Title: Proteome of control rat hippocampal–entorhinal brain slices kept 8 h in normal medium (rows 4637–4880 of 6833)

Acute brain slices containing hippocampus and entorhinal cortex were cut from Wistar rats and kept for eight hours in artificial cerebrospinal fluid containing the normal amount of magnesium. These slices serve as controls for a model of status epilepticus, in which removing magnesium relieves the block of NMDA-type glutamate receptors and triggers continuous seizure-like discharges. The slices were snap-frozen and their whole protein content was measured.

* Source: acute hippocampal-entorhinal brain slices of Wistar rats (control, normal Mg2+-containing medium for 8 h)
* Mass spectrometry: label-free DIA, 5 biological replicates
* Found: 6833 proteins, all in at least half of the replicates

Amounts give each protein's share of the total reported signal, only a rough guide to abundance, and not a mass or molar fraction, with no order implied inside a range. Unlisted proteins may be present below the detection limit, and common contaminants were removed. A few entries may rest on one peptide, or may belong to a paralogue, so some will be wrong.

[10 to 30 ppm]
* Ubiquitin domain containing 2 (A0A8I5ZW20)
* LDL receptor-related protein 1B (A0A8I6AQY2)
* Phospholipid-transporting ATPase ABCA3 (Abca3) [A0A0G2K1Q8]
* Activin receptor type-1 (Acvr1) [P80201]
* AarF domain-containing kinase 5 (Adck5) [G3V9I7]
* Tubulin-glutamate carboxypeptidase (Agtpbp1) [G3V8G1]
* A-kinase anchor protein 1, mitochondrial (Akap1) [O88884]
* Angel homolog 2 (Angel2) [F1LT13]
* Aquaporin-1 (Aqp1) [P29975]
* Collagen beta(1-O)galactosyltransferase 1 (B1H282)
* O-phosphoseryl-tRNA(Sec) selenium transferase (B2GV97)
* Bcl-2-like protein 2 (Bcl2l2) [Q7TS60]
* Cyclin-dependent kinase inhibitor 1B (Cdkn1b) [O08769]
* Centrosomal protein of 41 kDa (Cep41) [Q4KM37]
* Claudin (Cldn10) [G3V7A9]
* Cornichon family AMPA receptor auxiliary protein 1 (Cnih1) [A0A0G2K112]
* Coronin-6 (Coro6) [Q920J3]
* Ceramide-1-phosphate transfer protein (Cptp) [Q5XIS2]
* Cytoglobin (Cygb) [Q921A4]
* DCN1-like protein 3 (Dcun1d3) [Q4V8B2]
* Diaphanous-related formin 2 (Diaph2) [A0A8I5ZLR9]
* Translation initiation factor eIF2B subunit delta (Eif2b4) [Q63186]
* ELMO domain-containing 2 (Elmod2) [D3ZNV6]
* Ecotropic viral integration site 5-like (Evi5l) [A0A0G2K1A4]
* Ferredoxin 2 (Fdx2) [D4A8N2]
* X-ray repair cross-complementing protein 6 (G22p1) [Q8VIB1]
* Folate receptor 1 (Adult), isoform CRA_b (G3V8M6)
* Golgi brefeldin A-resistant guanine nucleotide exchange factor 1 (Gbf1) [F1M8X9]
* N-acetylglucosamine-6-sulfatase (Gns) [Q32KJ5]
* Kelch-like family member 13 (Klhl13) [F1LM44]
* Keratin, type I cytoskeletal 18 (Krt18) [Q5BJY9]
* Ragulator complex protein LAMTOR5 (Lamtor5) [D3ZF11]
* Delta(14)-sterol reductase LBR (Lbr) [A0A8I6AEP6]
* Megakaryocyte-associated tyrosine-protein kinase (Matk) [P41243]
* Mitochondrial ribosomal protein L48 (Mrpl48) [A0A8I5YCL2]
* 28S ribosomal protein S18b, mitochondrial (Mrps18b) [F6Q5K7]
* LOC684274 protein (Mtif3) [B0BNE9]
* Negative regulator of ubiquitin-like proteins 1 (Nub1) [A0A8I5Y4X4]
* Nuclear pore complex protein Nup54 (Nup54) [P70582]
* Noelin-3 (Olfm3) [P63057]
* ORM1-like protein (Ormdl2) [D4A2I4]
* Oxysterol-binding protein (Osbp2) [A0A8I5ZR95]
* Phosphatase domain-containing, paladin 1 (Pald1) [D3ZCT5]
* Pleckstrin homology domain-containing family G member 5 (Plekhg5) [Q6RFZ7]
* Polyisoprenoid diphosphate/phosphate phosphohydrolase PLPP6 (Plpp6) [Q66H88]
* PNMA family member 2 (Pnma2) [D4A068]
* Pinin (Pnn) [D3ZAY8]
* Protein phosphatase (Pptc7) [D4A520]
* Mitochondrial ribosomal protein L44 (Q4G067)
* Agrin (Q9JK93)
* Glutamate receptor B (Q9QXM5)
* Ras-related protein Rab-13 (Rab13) [P35286]
* RNA binding protein fox-1 homolog 1 (Rbfox1) [A0A0G2JYU0]
* RNA-binding protein 10 (Rbm10) [P70501]
* Ribonuclease L (Rnasel) [G3V915]
* SR-related and CTD-associated factor 4 (Scaf4) [Q63627]
* Stromal cell-derived factor 2-like 1 (Sdf2l1) [D4A9Y0]
* Splicing factor 3A subunit 2 (Sf3a2) [Q6AXT8]
* Na(+)/citrate cotransporter (Slc13a5) [Q8CJ44]
* Solute carrier family 25 member 26 (Slc25a26) [A0A8I6AAR8]
* Solute carrier family 27 (Fatty acid transporter), member 3 (Predicted) (Slc27a3) [D3ZJA9]
* Sorting nexin 19 (Snx19) [A0A8I6ABN1]
* Steroid receptor RNA activator 1 (Sra1) [Q6QGW5]
* Serine/arginine-rich splicing factor 6 (Srsf6) [G3V6S8]
* Sulfotransferase 1 family member D1 (Sult1d1) [G3V9R3]
* Synapse associated protein 1 (Syap1) [F7F350]
* TGF-beta-activated kinase 1/MAP3K7-binding protein 1 (Tab1) [A0A0U1RRU5]
* Transmembrane protein 258 (Tmem258b) [D3ZS52]
* Tropomodulin 3 (Tmod3) [F7F0R0]
* Mitochondrial import receptor subunit TOM7 homolog (Tomm7) [D3ZMR1]
* Hamartin (Tsc1) [Q9Z136]
* TSC22 domain family protein 1 (Tsc22d1) [P62501]
* Tyrosine-protein kinase receptor TYRO3 (Tyro3) [P55146]
* NEDD8-conjugating enzyme UBE2F (Ube2f) [Q5U203]
* Similar to UV radiation resistance associated, isoform CRA_d (Uvrag) [D3ZKE1]
* RCG33491, isoform CRA_b (Zfp207) [Q498C9]
* Zinc finger, SWIM-type-containing 8 (Zswim8) [A0A8I6B124]

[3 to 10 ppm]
* Protein phosphatase 1, regulatory subunit 16A (A0A8I6A2T7)
* PDZ domain containing 11 (A0A8I6A9Z8)
* STARD3 N-terminal-like (A0A8I6AB58)
* Xenotropic and polytropic retrovirus receptor 1 (A0A8I6ABE7)
* SH3 and PX domains 2A (A0A8I6G2U9)
* Abhydrolase domain-containing 4, N-acyl phospholipase B (Abhd4) [A0A8I6ADA8]
* Acyl-CoA-binding domain-containing protein 5 (Acbd5) [A0FKI7]
* Adenylate cyclase type 8 (Adcy8) [P40146]
* Protein argonaute-3 (Ago3) [F1LUS2]
* Dol-P-Glc:Glc(2)Man(9)GlcNAc(2)-PP-Dol alpha-1,2-glucosyltransferase (Alg10b) [O88788]
* GDP-Man:Man(3)GlcNAc(2)-PP-Dol alpha-1,2-mannosyltransferase (Alg11) [D3ZCQ2]
* ADP-ribosylation factor-like protein 2-binding protein (Arl2bp) [Q4V8C5]
* Autophagy-related 16-like 1 (Atg16l1) [A0A0G2K9U6]
* Beclin-1 (Becn1) [Q91XJ1]
* Biogenesis of lysosome-related organelles complex 1 subunit 1 (Bloc1s1) [D3ZKU7]
* Carbonic anhydrase 11 (Ca11) [Q811X3]
* Carbonyl reductase [NADPH] 3 (Cbr3) [B2GV72]
* Coiled-coil domain-containing protein 25 (Ccdc25) [D4AAU6]
* Cdc42 effector protein 1 (Cdc42ep1) [A1A5P0]
* Ceramide transfer protein (Cert1) [D4ACN6]
* Cilia- and flagella-associated protein 36 (Cfap36) [Q4V8E4]
* Chromatin target of PRMT1-like 1 (Chtopl1) [M0RDD7]
* Contactin-5 (Cntn5) [P97527]
* Conserved oligomeric Golgi complex subunit 6 (Cog6) [Q68FP9]
* COMM domain-containing protein 5 (Commd5) [Q9ERR2]
* Copine-9 (Cpne9) [Q5BJS7]
* Cyclic AMP-responsive element-binding protein 1 (Creb1) [P15337]
* Cysteine-rich protein 1 (Crip1) [P63255]
* C-reactive protein (Crp) [P48199]
* Cathepsin Z (Ctsz) [Q9R1T3]
* Cytochrome b-245 chaperone 1 (Cybc1) [Q6AYA6]
* DDB1- and CUL4-associated factor 8 (Dcaf8) [Q5U2M6]
* DDRGK domain-containing protein 1 (Ddrgk1) [D3ZAS9]
* Delta(24)-sterol reductase (Dhcr24) [Q5BQE6]
* Dimethylglycine dehydrogenase, mitochondrial (Dmgdh) [Q63342]
* Dmx-like 1 (Dmxl1) [A0A8I5ZU67]
* DnaJ (Hsp40) homolog, subfamily B, member 12 (Dnajb12) [Q5FVC4]
* DnaJ heat shock protein family (Hsp40) member B14 (Dnajb14) [A0A0G2JTM9]
* Dynein light chain (Dnal4) [Q5PPH7]
* Dolichol-phosphate mannosyltransferase subunit 3 (Dpm3) [D3ZIJ5]
* Enoyl CoA hydratase domain-containing 2 (Echdc2) [D3ZIL6]
* Eukaryotic translation initiation factor 5A (Eif5a2) [G3V7J7]
* Zinc phosphodiesterase ELAC protein 2 (Elac2) [Q8CGS5]
* Extracellular leucine-rich repeat and fibronectin type III domain-containing 1 (Elfn1) [D3ZZ44]
* Proteasome subunit beta type-3 (ENSRNOG00000070269) [A0A8I5ZRG0]
* Family with sequence similarity 189, member A1 (Entrep2) [F1LTM7]
* Protein FAM89A (Fam89a) [Q6Q0N2]
* Fibroblast growth factor 2 (Fgf2) [P13109]
* Fibroblast growth factor receptor 1 (Fgfr1) [Q04589]
* UAP56-interacting factor (Fyttd1) [Q7TQ84]
* GA repeat binding protein, alpha (Predicted) (Gabpa) [D4ACQ9]
* Polypeptide N-acetylgalactosaminyltransferase (Galnt2) [A0A8I6AU26]
* Glycine C-acetyltransferase (Gcat) [A0A0G2K2Q2]
* Guided entry of tail-anchored proteins factor 4 (Get4) [A0A8I6A965]
* FAD-linked sulfhydryl oxidase ALR (Gfer) [Q63042]
* GDNF family receptor alpha-1 (Gfra1) [Q62997]
* GLI pathogenesis-related 2 (Glipr2) [A0A8I5ZKH6]
* Histone H1.1 (H1-1) [D4A3K5]
* Probable E3 ubiquitin-protein ligase HERC4 (Herc4) [Q5PQN1]
* Heme oxygenase 1 (Hmox1) [P06762]
* Homer protein homolog 2 (Homer2) [O88801]
* Heparan sulfate 2-O-sulfotransferase 1 (Hs2st1) [G3V7N0]
* (3R)-3-hydroxyacyl-CoA dehydrogenase (Hsd17b8) [Q6MGB5]
* Ipo11 protein (Ipo11) [Q562A4]
* Iron-responsive element-binding protein 2 (Ireb2) [Q62751]
* Junctional adhesion molecule 2 (Jam2) [Q3MHC0]
* Kelch-like protein 36 (Klhl36) [Q66HD2]
* Kinase non-catalytic C-lobe domain-containing 1 (Kndc1) [D4A8Q2]
* Laminin subunit alpha 1 (Lama1) [D4A409]
* Leucine-rich repeat LGI family, member 2 (Lgi2) [B5DF14]
* LHFPL tetraspan subfamily member 2 (Lhfpl2) [D4A0X7]
* LIM and cysteine-rich domains 1 (Lmcd1) [Q6AYF2]
* Leucine-rich repeat transmembrane neuronal protein 4 (Lrrtm4) [B4F7C5]
* Leucine-rich repeats and transmembrane domains 2 (Lrtm2) [D3ZPP7]
* Cell surface glycoprotein MUC18 (Mcam) [Q9EPF2]
* Multiple C2 and transmembrane domain-containing protein 1 (Mctp1) [D4ABL6]
* MAM domain-containing glycosylphosphatidylinositol anchor protein 2 (Mdga2) [P60756]
* Meis homeobox 3 (Meis3) [A0A8I6AQ93]
* Major facilitator superfamily domain-containing 6 (Mfsd6) [D3ZCJ3]
* Metabolism of cobalamin-associated B (Mmab) [A0A8I5ZM23]
* Large ribosomal subunit protein uL16m (Mrpl16) [Q5M818]
* Large ribosomal subunit protein uL3m (Mrpl3) [P18665]
* Mitochondrial ribosomal protein L53 (Mrpl53) [B2RYW4]
* Misato mitochondrial distribution and morphology regulator 1 (Msto1) [A0A8I6AIT8]
* Metastasis-associated 1 family, member 2 (Mta2) [F7F888]
* Mitochondrial translational initiation factor 2 (Mtif2) [Q68FQ5]
* Unconventional myosin-IXb (Myo9b) [Q63358]
* N-alpha-acetyltransferase 35, NatC auxiliary subunit (Naa35) [Q6DKG0]
* N-acetyltransferase 8 (GCN5-related) family member 4 (Nat8f4) [M0RDW3]
* Nuclear cap-binding protein subunit 1 (Ncbp1) [Q56A27]
* Neuronal pentraxin-2 (Nptx2) [P97738]
* Nuclear receptor-interacting protein 3 (Nrip3) [D4A2K5]
* Neuropilin-1 (Nrp1) [Q9QWJ9]
* Neuronal vesicle trafficking-associated protein 2 (Nsg2) [Q3KR51]
* 5'-nucleotidase (Nt5c3a) [A0A8I6AHB0]
* 5'-nucleotidase (Nt5e) [P21588]
* Nucleoside-triphosphatase, cancer-related (Ntpcr) [A0A8I6GIM3]
* Acyl-coenzyme A diphosphatase NUDT19 (Nudt19) [Q6AYD9]
* Nucleoporin 160 (Nup160) [D3ZBL6]
* Neuronal tyrosine-phosphorylated phosphoinositide-3-kinase adaptor 2 (Nyap2) [A0A8I5ZZ68]
* Calcium release-activated calcium channel protein 1 (Orai1) [Q5M848]
* tRNA N6-adenosine threonylcarbamoyltransferase, mitochondrial (Osgepl1) [Q4V7F3]
* OXA1L, mitochondrial inner membrane protein (Oxa1l) [D3ZRH1]
* Par-6 family cell polarity regulator beta (Pard6b) [D4A2F2]
* Parvin, beta (Parvb) [A0A8I5Y6N4]
* Cadherin-related neuronal receptor c2 (Pcdhac2) [Q767H7]
* PCI domain-containing protein 2 (Pcid2) [F1MAF5]
* Phosphatidylinositol 3-kinase regulatory subunit beta (Pik3r2) [Q63788]
* cAMP-dependent protein kinase inhibitor alpha (Pkia) [P63249]
* Phospholipid phosphatase-related 5 (Plppr5) [A0A8I5ZVX2]
* Pleiotropic regulator 1 (Plrg1) [Q9WUC8]
* Liprin-alpha-4 (Ppfia4) [Q91Z80]
* Phosphatidylinositol-3,4,5-trisphosphate-dependent Rac exchange factor 2 (Prex2) [A0A0G2KA11]
* PRP4 pre-mRNA processing factor 4 homolog (Yeast) (Prpf4) [D4A7J8]
* Pleckstrin and Sec7 domain-containing 2 (Psd2) [D4ACB6]
* Proteasome (prosome, macropain) activator subunit 1 (PA28 alpha), pseudogene 1 (Psme1-ps1) [A0A0G2JVP9]
* PYM homolog 1, exon junction complex-associated factor (Pym1) [A0A8I6GKW1]
* DNA-directed RNA polymerases I and III subunit RPAC1 (Q5RJK9)
* Amine oxidase (Q7TP38)
* MHC class I RT1.Au heavy chain (Q95577)
* Cadherin-6 (Q9JIW1)
* UV excision repair protein RAD23 (Rad23a) [F7FJT3]
* Retinol dehydrogenase 13 (Rdh13) [D3ZFR9]
* Ribulose-phosphate 3-epimerase (Rpe) [A0A8I6GEB4]
* Regulation of nuclear pre-mRNA domain-containing protein (Rprd1a) [D4AAU4]
* RUN domain-containing protein 3B (Rundc3b) [Q3B7K9]
* RUN and SH3 domain-containing 1 (Rusc1) [A0A8I5Y687]
* Sterile alpha motif domain-containing protein 14 (Samd14) [Q5BJU3]
* Neuroendocrine protein 7B2 (Scg5) [P27682]
* Sodium channel regulatory subunit beta-4 (Scn4b) [Q7M730]
* Signal peptide, CUB domain and EGF-like domain-containing 2 (Scube2) [D4AC02]
* Selenoprotein W (Selenow) [P63301]
* Neuroserpin (Serpini1) [Q9JLD2]
* Splicing factor 3B subunit 4 (Sf3b4) [Q6AYL5]
* Sodium-dependent phosphate transporter 2 (Slc20a2) [Q63488]
* Solute carrier family 25 member 19 (Slc25a19) [A0A8L2Q1T4]
* Mcart1l protein (Slc25a53) [B2GUW8]
* Sodium-coupled neutral amino acid symporter 2 (Slc38a2) [Q9JHE5]
* SWI/SNF-related matrix-associated actin-dependent regulator of chromatin subfamily E member 1 (Smarce1) [Q56A18]
* Small nuclear ribonucleoprotein U5 subunit 40 (Snrnp40) [D4A944]
* SPARC (Sparc) [P16975]
* SPARC/osteonectin, cwcv and kazal-like domains proteoglycan 3 (Spock3) [A0A8I6AMA2]
* Serine and arginine repetitive matrix 1 (Srrm1) [A0A8I5ZV38]
* Translocon-associated protein subunit gamma (Ssr3) [Q08013]
* Somatostatin (Sst) [P60042]
* STAM-binding protein-like 1 (Stambpl1) [M0RA63]
* General receptor for phosphoinositides 1-associated scaffold protein (Tamalin) [Q8R4T5]
* Dimethyladenosine transferase 1, mitochondrial (Tfb1m) [Q811P6]
* Tigger transposable element derived 3 (Tigd3) [D3ZS21]
* TLC domain-containing 4 (Tlcd4) [D4AAE5]
* Transmembrane protein 222 (Tmem222) [A0A8I6AIW6]
* Transmembrane protein 254 (Tmem254) [Q5U220]
* TNF alpha-induced protein 8 (Tnfaip8) [D4A9G3]
* Torsin-1A-interacting protein 1 (Tor1aip1) [Q5PQX1]
* E3 ubiquitin-protein ligase TRIP12 (Trip12) [F1LP64]
* Thyroid hormone receptor interactor 4 (Trip4) [A0A8I6AWC1]
* Short transient receptor potential channel 4 (Trpc4) [O35119]
* Tetraspanin (Tspan14) [D4A0Z1]
* Tetraspanin-31 (Tspan31) [Q5U1V9]
* Tetraspanin (Tspan8) [O55158]
* Ubiquitin-like domain-containing CTD phosphatase 1 (Ublcp1) [Q5FWT7]
* Ubiquitin-specific peptidase 40 (Usp40) [D3ZL95]
* WW domain-binding protein 11 (Wbp11) [Q5PQQ2]
* WD repeat domain 45B (Wdr45b) [Q2MCP5]
* Exportin 5 (Xpo5) [A0A8I6AKL8]
* Zinc finger protein 326 (Zfp326) [A0A096MKE5]
* Zinc finger, MIZ-type-containing 2 (Zmiz2) [A0A8I5ZRF9]